Caenorhabditis elegans best-14 – Bestrophin homolog 14

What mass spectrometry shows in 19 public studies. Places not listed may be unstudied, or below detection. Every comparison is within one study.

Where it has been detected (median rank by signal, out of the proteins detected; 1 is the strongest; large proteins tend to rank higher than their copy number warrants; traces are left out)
• whole animal  no. 850 of 3300 (2 studies, 330 to 1400)
• young adult  no. 2000 of 5200 (2 studies, 1000 to 2900)
• adult worm  no. 1200 of 1900 (1 study)
• whole organism  no. 1900 of 4100 (4 studies, 1100 to 2400)
• gravid adult  no. 2100 of 3400 (1 study)
• dauer larva  no. 2100 of 3100 (1 study)
• whole body  no. 2700 of 5200 (6 studies, 1900 to 3200)
• L4 larva  no. 3500 of 6000 (1 study)

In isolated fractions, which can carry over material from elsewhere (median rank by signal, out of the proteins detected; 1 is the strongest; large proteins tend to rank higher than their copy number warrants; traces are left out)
• whole animal, insoluble fraction  no. 930 of 3900 (1 study)

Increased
• rpn-6 RNAi vs empty vector RNAi, in whole day 5 adult Caenorhabditis elegans worms: quantified only in rpn-6 RNAi (n=3)
• metformin (100 mM) vs untreated, in wild-type worms, in whole wild-type Caenorhabditis elegans worms grown on E. coli: 1.6x (n=3)

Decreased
• L3 larvae (exiting dauer) vs dauer larvae, in whole daf-2(e1370) mutant Caenorhabditis elegans larvae: 12x (n=3)
• day 6 vs day 0, wild type, in insoluble protein aggregates from Caenorhabditis elegans: 1.5x (n=3)